**Immunoglobulin kappa variable 17-127 (Igkv17-127), Mus musculus**

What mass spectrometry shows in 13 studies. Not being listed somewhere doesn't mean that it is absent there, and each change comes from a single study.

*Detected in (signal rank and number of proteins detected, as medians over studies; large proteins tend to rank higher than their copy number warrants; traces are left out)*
- efferent mesenteric lymph  no. 120 of 350 (1 study)
- feces (Mus musculus with microbial community)  no. 110 of 170 (1 study)
- afferent mesenteric lymph  no. 170 of 330 (1 study)
- bloodstream-form parasites (Trypanosoma brucei brucei with Mus musculus)  no. 910 of 5300 (1 study)
- synovial fluid  no. 990 of 2000 (1 study)
- intestinal epithelial cells  no. 3000 of 7300 (1 study)
- left ventricle  no. 2400 of 4800 (1 study)
- kidney glomerulus  no. 3400 of 8800 (1 study)
- right ventricle  no. 2800 of 4900 (1 study)
- heart  no. 3000 of 4800 (1 study)
- lung  no. 3800 of 5800 (3 studies, 2200 to 4100)
- gonadal white adipocytes  no. 5000 of 7600 (1 study)

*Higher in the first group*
- 12 days after Trypanosoma brucei brucei infection vs before infection, in control Black mice — blood plasma of C57BL/6 (Black) mice — 21-fold (n=3)
- 12 days after Trypanosoma brucei brucei infection vs before infection, in haptoglobin-knockout mice — blood plasma of haptoglobin-knockout mice — 35-fold (n=3)
- HCC recurrence vs no recurrence — distant normal liver tissue of mice with hepatocellular carcinoma — 1.8-fold (n=7)